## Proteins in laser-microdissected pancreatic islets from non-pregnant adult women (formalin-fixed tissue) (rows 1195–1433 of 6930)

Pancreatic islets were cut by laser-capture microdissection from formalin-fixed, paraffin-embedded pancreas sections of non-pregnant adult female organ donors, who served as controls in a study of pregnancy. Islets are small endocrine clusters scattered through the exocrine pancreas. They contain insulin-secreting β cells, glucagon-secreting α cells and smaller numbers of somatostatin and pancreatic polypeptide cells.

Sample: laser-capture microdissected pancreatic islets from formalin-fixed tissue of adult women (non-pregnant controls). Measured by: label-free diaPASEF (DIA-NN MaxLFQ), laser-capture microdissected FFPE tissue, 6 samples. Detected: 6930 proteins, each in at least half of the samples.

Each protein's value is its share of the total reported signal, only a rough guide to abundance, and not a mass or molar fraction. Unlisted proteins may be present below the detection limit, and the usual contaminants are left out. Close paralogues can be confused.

| Rank | Symbol | Protein id | Name | Share (%) |
| --- | --- | --- | --- | --- |
| 1195 | PSMC4 | P43686 | 26S proteasome regulatory subunit 6B | 0.015 |
| 1196 | PIN1 | Q13526 | Peptidyl-prolyl cis-trans isomerase NIMA-interacting 1 | 0.015 |
| 1197 | RPRD1B | Q9NQG5 | Regulation of nuclear pre-mRNA domain-containing protein 1B | 0.015 |
| 1198 | MCCC1 | Q96RQ3 | Methylcrotonoyl-CoA carboxylase subunit alpha, mitochondrial | 0.015 |
| 1199 | SAR1B | Q9Y6B6 | Small COPII coat GTPase SAR1B | 0.015 |
| 1200 | ALYREF | Q86V81 | THO complex subunit 4 | 0.015 |
| 1201 | MAP4 | P27816 | Microtubule-associated protein 4 | 0.015 |
| 1202 | VPS26B | Q4G0F5 | Vacuolar protein sorting-associated protein 26B | 0.015 |
| 1203 | CPSF7 | Q8N684 | Cleavage and polyadenylation specificity factor subunit 7 | 0.015 |
| 1204 | GPD1L | Q8N335 | Glycerol-3-phosphate dehydrogenase 1-like protein | 0.015 |
| 1205 | COPS6 | Q7L5N1 | COP9 signalosome complex subunit 6 | 0.015 |
| 1206 | XPO7 | Q9UIA9 | Exportin-7 | 0.015 |
| 1207 | NRAS | P01111 | GTPase NRas | 0.015 |
| 1208 | OXSR1 | O95747 | Serine/threonine-protein kinase OSR1 | 0.015 |
| 1209 | CASR | P41180 | Extracellular calcium-sensing receptor | 0.015 |
| 1210 | EIF2B3 | Q9NR50 | Translation initiation factor eIF2B subunit gamma | 0.015 |
| 1211 | G3BP1 | Q13283 | Ras GTPase-activating protein-binding protein 1 | 0.015 |
| 1212 | CPA3 | P15088 | Mast cell carboxypeptidase A | 0.015 |
| 1213 | HUWE1 | Q7Z6Z7 | E3 ubiquitin-protein ligase HUWE1 | 0.015 |
| 1214 | CRKL | P46109 | Crk-like protein | 0.015 |
| 1215 | GNA11 | P29992 | Guanine nucleotide-binding protein subunit alpha-11 | 0.015 |
| 1216 | WFS1 | O76024 | Wolframin | 0.015 |
| 1217 | ALDH1B1 | P30837 | Aldehyde dehydrogenase X, mitochondrial | 0.015 |
| 1218 | PDLIM5 | Q96HC4 | PDZ and LIM domain protein 5 | 0.015 |
| 1219 | ARPC1B | O15143 | Actin-related protein 2/3 complex subunit 1B | 0.015 |
| 1220 | EMILIN1 | Q9Y6C2 | EMILIN-1 | 0.015 |
| 1221 | PUF60 | Q9UHX1 | Poly(U)-binding-splicing factor PUF60 | 0.015 |
| 1222 | PSMB5 | P28074 | Proteasome subunit beta type-5 | 0.015 |
| 1223 | SF3B1 | O75533 | Splicing factor 3B subunit 1 | 0.015 |
| 1224 | UQCRQ | O14949 | Cytochrome b-c1 complex subunit 8 | 0.015 |
| 1225 | STMN1 | P16949 | Stathmin | 0.015 |
| 1226 | CYFIP1 | Q7L576 | Cytoplasmic FMR1-interacting protein 1 | 0.015 |
| 1227 | FLII | Q13045 | Protein flightless-1 homolog | 0.015 |
| 1228 | GMFB | P60983 | Glia maturation factor beta | 0.015 |
| 1229 | BANF1 | O75531 | Barrier-to-autointegration factor | 0.015 |
| 1230 | PPP1CB | P62140 | Serine/threonine-protein phosphatase PP1-beta catalytic subunit | 0.015 |
| 1231 | SMC1A | Q14683 | Structural maintenance of chromosomes protein 1A | 0.015 |
| 1232 | PSMD3 | O43242 | 26S proteasome non-ATPase regulatory subunit 3 | 0.015 |
| 1233 | EPCAM | P16422 | Epithelial cell adhesion molecule | 0.015 |
| 1234 | MAOB | P27338 | Amine oxidase [flavin-containing] B | 0.014 |
| 1235 | PITPNB | P48739 | Phosphatidylinositol transfer protein beta isoform | 0.014 |
| 1236 | USP14 | P54578 | Ubiquitin carboxyl-terminal hydrolase 14 | 0.014 |
| 1237 | FAH | P16930 | Fumarylacetoacetase | 0.014 |
| 1238 | TWF1 | Q12792 | Twinfilin-1 | 0.014 |
| 1239 | ESYT2 | A0FGR8 | Extended synaptotagmin-2 | 0.014 |
| 1240 | PSMC6 | P62333 | 26S proteasome regulatory subunit 10B | 0.014 |
| 1241 | HDHD3 | Q9BSH5 | Haloacid dehalogenase-like hydrolase domain-containing protein 3 | 0.014 |
| 1242 | ARL8A | Q96BM9 | ADP-ribosylation factor-like protein 8A | 0.014 |
| 1243 | NMT1 | P30419 | Glycylpeptide N-tetradecanoyltransferase 1 | 0.014 |
| 1244 | SAMM50 | Q9Y512 | Sorting and assembly machinery component 50 homolog | 0.014 |
| 1245 | SRRM2 | Q9UQ35 | Serine/arginine repetitive matrix protein 2 | 0.014 |
| 1246 | PRSS3 | P35030 | Trypsin-3 | 0.014 |
| 1247 | RPL37A | P61513 | Large ribosomal subunit protein eL43 | 0.014 |
| 1248 | PBLD | P30039 | Phenazine biosynthesis-like domain-containing protein | 0.014 |
| 1249 | RPS6KA3 | P51812 | Ribosomal protein S6 kinase alpha-3 | 0.014 |
| 1250 | GRB2 | P62993 | Growth factor receptor-bound protein 2 | 0.014 |
| 1251 | ABCD3 | P28288 | ATP-binding cassette sub-family D member 3 | 0.014 |
| 1252 | AFG3L2 | Q9Y4W6 | Mitochondrial inner membrane m-AAA protease component AFG3L2 | 0.014 |
| 1253 | MRPS34 | P82930 | Small ribosomal subunit protein mS34 | 0.014 |
| 1254 | LONP1 | P36776 | Lon protease homolog, mitochondrial | 0.014 |
| 1255 | SYT5 | O00445 | Synaptotagmin-5 | 0.014 |
| 1256 | PPP1R12A | O14974 | Protein phosphatase 1 regulatory subunit 12A | 0.014 |
| 1257 | QSOX2 | Q6ZRP7 | Sulfhydryl oxidase 2 | 0.014 |
| 1258 | DHX29 | Q7Z478 | ATP-dependent RNA helicase DHX29 | 0.014 |
| 1259 | BCKDHA | P12694 | 2-oxoisovalerate dehydrogenase subunit alpha, mitochondrial | 0.014 |
| 1260 | DDAH2 | O95865 | Putative hydrolase DDAH2 | 0.014 |
| 1261 | CARHSP1 | Q9Y2V2 | Calcium-regulated heat-stable protein 1 | 0.014 |
| 1262 | AP2A1 | O95782 | AP-2 complex subunit alpha-1 | 0.014 |
| 1263 | PRMT5 | O14744 | Protein arginine N-methyltransferase 5 | 0.014 |
| 1264 | GNAZ | P19086 | Guanine nucleotide-binding protein G(z) subunit alpha | 0.014 |
| 1265 | SPRYD4 | Q8WW59 | SPRY domain-containing protein 4 | 0.014 |
| 1266 | TARDBP | Q13148 | TAR DNA-binding protein 43 | 0.014 |
| 1267 | ANXA1 | P04083 | Annexin A1 | 0.014 |
| 1268 | SEC61A1 | P61619 | Protein transport protein Sec61 subunit alpha isoform 1 | 0.014 |
| 1269 | HSPB6 | O14558 | Heat shock protein beta-6 | 0.014 |
| 1270 | HEXB | P07686 | Beta-hexosaminidase subunit beta | 0.014 |
| 1271 | CCDC47 | Q96A33 | PAT complex subunit CCDC47 | 0.014 |
| 1272 | GLB1 | P16278 | Beta-galactosidase | 0.014 |
| 1273 | GART | P22102 | Trifunctional purine biosynthetic protein adenosine-3 | 0.014 |
| 1274 | CA8 | P35219 | Carbonic anhydrase-related protein | 0.014 |
| 1275 | EIF1AY/EIF1AX | O14602 | Eukaryotic translation initiation factor 1A, Y-chromosomal | 0.014 |
| 1276 | ACADSB | P45954 | Short/branched chain specific acyl-CoA dehydrogenase, mitochondrial | 0.014 |
| 1277 | RAB21 | Q9UL25 | Ras-related protein Rab-21 | 0.014 |
| 1278 | LARP1 | Q6PKG0 | La-related protein 1 | 0.014 |
| 1279 | PCNA | P12004 | Proliferating cell nuclear antigen | 0.014 |
| 1280 | THY1 | P04216 | Thy-1 membrane glycoprotein | 0.014 |
| 1281 | COPS2 | P61201 | COP9 signalosome complex subunit 2 | 0.014 |
| 1282 | ACIN1 | Q9UKV3 | Apoptotic chromatin condensation inducer in the nucleus | 0.014 |
| 1283 | CCDC86 | Q9H6F5 | Coiled-coil domain-containing protein 86 | 0.014 |
| 1284 | NPTX2 | P47972 | Neuronal pentraxin-2 | 0.014 |
| 1285 | NDUFB9 | Q9Y6M9 | NADH dehydrogenase [ubiquinone] 1 beta subcomplex subunit 9 | 0.014 |
| 1286 | ATP6V1F | Q16864 | V-type proton ATPase subunit F | 0.014 |
| 1287 | TMX3 | Q96JJ7 | Protein disulfide-isomerase TMX3 | 0.014 |
| 1288 | PABPN1 | Q86U42 | Polyadenylate-binding protein 2 | 0.014 |
| 1289 | AP1S1 | P61966 | AP-1 complex subunit sigma-1A | 0.014 |
| 1290 | TNPO1 | Q92973 | Transportin-1 | 0.014 |
| 1291 | CALD1 | Q05682 | Caldesmon | 0.014 |
| 1292 | C1QBP | Q07021 | Complement component 1 Q subcomponent-binding protein, mitochondrial | 0.014 |
| 1293 | EEF1E1 | O43324 | Eukaryotic translation elongation factor 1 epsilon-1 | 0.014 |
| 1294 | NDUFB8 | O95169 | NADH dehydrogenase [ubiquinone] 1 beta subcomplex subunit 8, mitochondrial | 0.014 |
| 1295 | FAF2 | Q96CS3 | FAS-associated factor 2 | 0.014 |
| 1296 | NDUFA8 | P51970 | NADH dehydrogenase [ubiquinone] 1 alpha subcomplex subunit 8 | 0.014 |
| 1297 | JMJD1C | Q15652 | Probable JmjC domain-containing histone demethylation protein 2C | 0.014 |
| 1298 | ADAR | P55265 | Double-stranded RNA-specific adenosine deaminase | 0.014 |
| 1299 | COX6B1 | P14854 | Cytochrome c oxidase subunit 6B1 | 0.014 |
| 1300 | CYRIB | Q9NUQ9 | CYFIP-related Rac1 interactor B | 0.014 |
| 1301 | LAMB2 | P55268 | Laminin subunit beta-2 | 0.014 |
| 1302 | UQCR10 | Q9UDW1 | Cytochrome b-c1 complex subunit 9 | 0.014 |
| 1303 | VPS25 | Q9BRG1 | Vacuolar protein-sorting-associated protein 25 | 0.014 |
| 1304 | VPS29 | Q9UBQ0 | Vacuolar protein sorting-associated protein 29 | 0.014 |
| 1305 | LCLAT1 | Q6UWP7 | Lysocardiolipin acyltransferase 1 | 0.014 |
| 1306 | RANGAP1 | P46060 | Ran GTPase-activating protein 1 | 0.014 |
| 1307 | SBDS | Q9Y3A5 | Ribosome maturation protein SBDS | 0.013 |
| 1308 | WDR26 | Q9H7D7 | WD repeat-containing protein 26 | 0.013 |
| 1309 | HP | P00738 | Haptoglobin | 0.013 |
| 1310 | FAM3C | Q92520 | Protein FAM3C | 0.013 |
| 1311 | GFM1 | Q96RP9 | Elongation factor G, mitochondrial | 0.013 |
| 1312 | ARMCX3 | Q9UH62 | Armadillo repeat-containing X-linked protein 3 | 0.013 |
| 1313 | PMVK | Q15126 | Phosphomevalonate kinase | 0.013 |
| 1314 | AHSA1 | O95433 | Activator of 90 kDa heat shock protein ATPase homolog 1 | 0.013 |
| 1315 | VASP | P50552 | Vasodilator-stimulated phosphoprotein | 0.013 |
| 1316 | TMEM163 | Q8TC26 | Transmembrane protein 163 | 0.013 |
| 1317 | RAB5B | P61020 | Ras-related protein Rab-5B | 0.013 |
| 1318 | ITFG1 | Q8TB96 | T-cell immunomodulatory protein | 0.013 |
| 1319 | TNS1 | Q9HBL0 | Tensin-1 | 0.013 |
| 1320 | HGS | O14964 | Hepatocyte growth factor-regulated tyrosine kinase substrate | 0.013 |
| 1321 | APPL1 | Q9UKG1 | DCC-interacting protein 13-alpha | 0.013 |
| 1322 | GDA | Q9Y2T3 | Guanine deaminase | 0.013 |
| 1323 | NECAP1 | Q8NC96 | Adaptin ear-binding coat-associated protein 1 | 0.013 |
| 1324 | AIFM1 | O95831 | Apoptosis-inducing factor 1, mitochondrial | 0.013 |
| 1325 | KTN1 | Q86UP2 | Kinectin | 0.013 |
| 1326 | SCAMP2 | O15127 | Secretory carrier-associated membrane protein 2 | 0.013 |
| 1327 | TOMM70 | O94826 | Mitochondrial import receptor subunit TOM70 | 0.013 |
| 1328 | PHYKPL | Q8IUZ5 | 5-phosphohydroxy-L-lysine phospho-lyase | 0.013 |
| 1329 | CYB5B | O43169 | Cytochrome b5 type B | 0.013 |
| 1330 | HM13 | Q8TCT9 | Signal peptide peptidase | 0.013 |
| 1331 | PGM2 | Q96G03 | Phosphopentomutase | 0.013 |
| 1332 | DNM1 | Q05193 | Dynamin-1 | 0.013 |
| 1333 | GSTK1 | Q9Y2Q3 | Glutathione S-transferase kappa 1 | 0.013 |
| 1334 | SH3GLB2 | Q9NR46 | Endophilin-B2 | 0.013 |
| 1335 | ENOPH1 | Q9UHY7 | Enolase-phosphatase E1 | 0.013 |
| 1336 | KIF5C | O60282 | Kinesin heavy chain isoform 5C | 0.013 |
| 1337 | PEF1 | Q9UBV8 | Peflin | 0.013 |
| 1338 | UBE2L3 | P68036 | Ubiquitin-conjugating enzyme E2 L3 | 0.013 |
| 1339 | ARHGDIB | P52566 | Rho GDP-dissociation inhibitor 2 | 0.013 |
| 1340 | ETHE1 | O95571 | Persulfide dioxygenase ETHE1, mitochondrial | 0.013 |
| 1341 | HNRNPUL1 | Q9BUJ2 | Heterogeneous nuclear ribonucleoprotein U-like protein 1 | 0.013 |
| 1342 | BGN | P21810 | Biglycan | 0.013 |
| 1343 | CDV3 | Q9UKY7 | Protein CDV3 homolog | 0.013 |
| 1344 | SF3A1 | Q15459 | Splicing factor 3A subunit 1 | 0.013 |
| 1345 | LYPLA2 | O95372 | Acyl-protein thioesterase 2 | 0.013 |
| 1346 | NPTN | Q9Y639 | Neuroplastin | 0.013 |
| 1347 | LIMA1 | Q9UHB6 | LIM domain and actin-binding protein 1 | 0.013 |
| 1348 | RPL38 | P63173 | Large ribosomal subunit protein eL38 | 0.013 |
| 1349 | NNMT | P40261 | Nicotinamide N-methyltransferase | 0.013 |
| 1350 | TM9SF3 | Q9HD45 | Transmembrane 9 superfamily member 3 | 0.013 |
| 1351 | UBA2 | Q9UBT2 | SUMO-activating enzyme subunit 2 | 0.013 |
| 1352 | SEC23IP | Q9Y6Y8 | SEC23-interacting protein | 0.013 |
| 1353 | OSBP | P22059 | Oxysterol-binding protein 1 | 0.013 |
| 1354 | PCCA | P05165 | Propionyl-CoA carboxylase alpha chain, mitochondrial | 0.013 |
| 1355 | SAP18 | O00422 | Histone deacetylase complex subunit SAP18 | 0.013 |
| 1356 | GBE1 | Q04446 | 1,4-alpha-glucan-branching enzyme | 0.013 |
| 1357 | PCCB | P05166 | Propionyl-CoA carboxylase beta chain, mitochondrial | 0.013 |
| 1358 | DCTN1 | Q14203 | Dynactin subunit 1 | 0.013 |
| 1359 | GRPEL1 | Q9HAV7 | GrpE protein homolog 1, mitochondrial | 0.013 |
| 1360 | HEBP1 | Q9NRV9 | Heme-binding protein 1 | 0.013 |
| 1361 | PTGR3 | Q8N4Q0 | Prostaglandin reductase 3 | 0.013 |
| 1362 | ZNF207 | O43670 | BUB3-interacting and GLEBS motif-containing protein ZNF207 | 0.013 |
| 1363 | TOR1AIP1 | Q5JTV8 | Torsin-1A-interacting protein 1 | 0.012 |
| 1364 | DCN | P07585 | Decorin | 0.012 |
| 1365 | EIF3D | O15371 | Eukaryotic translation initiation factor 3 subunit D | 0.012 |
| 1366 | DPP4 | P27487 | Dipeptidyl peptidase 4 | 0.012 |
| 1367 | PRRC1 | Q96M27 | Protein PRRC1 | 0.012 |
| 1368 | IGFBP2 | P18065 | Insulin-like growth factor-binding protein 2 | 0.012 |
| 1369 | STRAP | Q9Y3F4 | Serine-threonine kinase receptor-associated protein | 0.012 |
| 1370 | CACYBP | Q9HB71 | Calcyclin-binding protein | 0.012 |
| 1371 | EIF2S2 | P20042 | Eukaryotic translation initiation factor 2 subunit 2 | 0.012 |
| 1372 | MARCKS | P29966 | Myristoylated alanine-rich C-kinase substrate | 0.012 |
| 1373 | PACSIN2 | Q9UNF0 | Protein kinase C and casein kinase substrate in neurons protein 2 | 0.012 |
| 1374 | RAB3A | P20336 | Ras-related protein Rab-3A | 0.012 |
| 1375 | SLIRP | Q9GZT3 | SRA stem-loop-interacting RNA-binding protein, mitochondrial | 0.012 |
| 1376 | NDUFA6 | P56556 | NADH dehydrogenase [ubiquinone] 1 alpha subcomplex subunit 6 | 0.012 |
| 1377 | SRP54 | P61011 | Signal recognition particle subunit SRP54 | 0.012 |
| 1378 | SRRT | Q9BXP5 | Serrate RNA effector molecule homolog | 0.012 |
| 1379 | TPT1 | P13693 | Translationally-controlled tumor protein | 0.012 |
| 1380 | MXRA7 | P84157 | Matrix-remodeling-associated protein 7 | 0.012 |
| 1381 | DENR | O43583 | Density-regulated protein | 0.012 |
| 1382 | NMES1 | Q9C002 | Normal mucosa of esophagus-specific gene 1 protein | 0.012 |
| 1383 | RTN3 | O95197 | Reticulon-3 | 0.012 |
| 1384 | IDH3B | O43837 | Isocitrate dehydrogenase [NAD] subunit beta, mitochondrial | 0.012 |
| 1385 | CAT | P04040 | Catalase | 0.012 |
| 1386 | TMEM167A | Q8TBQ9 | Protein kish-A | 0.012 |
| 1387 | IGKC | P01834 | Immunoglobulin kappa constant | 0.012 |
| 1388 | DEK | P35659 | Protein DEK | 0.012 |
| 1389 | EML4 | Q9HC35 | Echinoderm microtubule-associated protein-like 4 | 0.012 |
| 1390 | TOMM20 | Q15388 | Mitochondrial import receptor subunit TOM20 homolog | 0.012 |
| 1391 | SMAP1 | Q8IYB5 | Stromal membrane-associated protein 1 | 0.012 |
| 1392 | PICALM | Q13492 | Phosphatidylinositol-binding clathrin assembly protein | 0.012 |
| 1393 | GNPDA1 | P46926 | Glucosamine-6-phosphate deaminase 1 | 0.012 |
| 1394 | NT5DC3 | Q86UY8 | 5'-nucleotidase domain-containing protein 3 | 0.012 |
| 1395 | ABHD10 | Q9NUJ1 | Palmitoyl-protein thioesterase ABHD10, mitochondrial | 0.012 |
| 1396 | EHD2 | Q9NZN4 | EH domain-containing protein 2 | 0.012 |
| 1397 | NPDC1 | Q9NQX5 | Neural proliferation differentiation and control protein 1 | 0.012 |
| 1398 | DKC1 | O60832 | H/ACA ribonucleoprotein complex subunit DKC1 | 0.012 |
| 1399 | PCNP | Q8WW12 | PEST proteolytic signal-containing nuclear protein | 0.012 |
| 1400 | EIF4G2 | P78344 | Eukaryotic translation initiation factor 4 gamma 2 | 0.012 |
| 1401 | ARFGAP3 | Q9NP61 | ADP-ribosylation factor GTPase-activating protein 3 | 0.012 |
| 1402 | GOLGA3 | Q08378 | Golgin subfamily A member 3 | 0.012 |
| 1403 | AGO1 | Q9UL18 | Protein argonaute-1 | 0.012 |
| 1404 | SYT7 | O43581 | Synaptotagmin-7 | 0.012 |
| 1405 | ASNS | P08243 | Asparagine synthetase [glutamine-hydrolyzing] | 0.012 |
| 1406 | ARMCX1 | Q9P291 | Armadillo repeat-containing X-linked protein 1 | 0.012 |
| 1407 | ACSL1 | P33121 | Long-chain-fatty-acid--CoA ligase 1 | 0.012 |
| 1408 | AMBP | P02760 | Protein AMBP | 0.012 |
| 1409 | EFHD2 | Q96C19 | EF-hand domain-containing protein D2 | 0.012 |
| 1410 | TCEA1 | P23193 | Transcription elongation factor A protein 1 | 0.012 |
| 1411 | EI24 | O14681 | Etoposide-induced protein 2.4 homolog | 0.012 |
| 1412 | APOBEC2 | Q9Y235 | C->U-editing enzyme APOBEC-2 | 0.012 |
| 1413 | MINPP1 | Q9UNW1 | Multiple inositol polyphosphate phosphatase 1 | 0.012 |
| 1414 | VPS36 | Q86VN1 | Vacuolar protein-sorting-associated protein 36 | 0.012 |
| 1415 | APOA1 | P02647 | Apolipoprotein A-I | 0.012 |
| 1416 | CTR9 | Q6PD62 | RNA polymerase-associated protein CTR9 homolog | 0.012 |
| 1417 | KLK1 | P06870 | Kallikrein-1 | 0.012 |
| 1418 | AP3B1 | O00203 | AP-3 complex subunit beta-1 | 0.012 |
| 1419 | SKIC8 | Q9GZS3 | Superkiller complex protein 8 | 0.012 |
| 1420 | TOM1L2 | Q6ZVM7 | TOM1-like protein 2 | 0.012 |
| 1421 | FAM169A | Q9Y6X4 | Soluble lamin-associated protein of 75 kDa | 0.012 |
| 1422 | NUDC | Q9Y266 | Nuclear migration protein nudC | 0.012 |
| 1423 | IGHA1 | P01876 | Immunoglobulin heavy constant alpha 1 | 0.012 |
| 1424 | CLTB | P09497 | Clathrin light chain B | 0.012 |
| 1425 | TBCB | Q99426 | Tubulin-folding cofactor B | 0.012 |
| 1426 | RO60 | P10155 | RNA-binding protein RO60 | 0.012 |
| 1427 | IARS2 | Q9NSE4 | Isoleucine--tRNA ligase, mitochondrial | 0.012 |
| 1428 | CRH | P06850 | Corticoliberin | 0.012 |
| 1429 | GSTT1 | P30711 | Glutathione S-transferase theta-1 | 0.012 |
| 1430 | MAPK3 | P27361 | Mitogen-activated protein kinase 3 | 0.012 |
| 1431 | EMD | P50402 | Emerin | 0.012 |
| 1432 | UPF1 | Q92900 | Regulator of nonsense transcripts 1 | 0.012 |
| 1433 | EHD1 | Q9H4M9 | EH domain-containing protein 1 | 0.012 |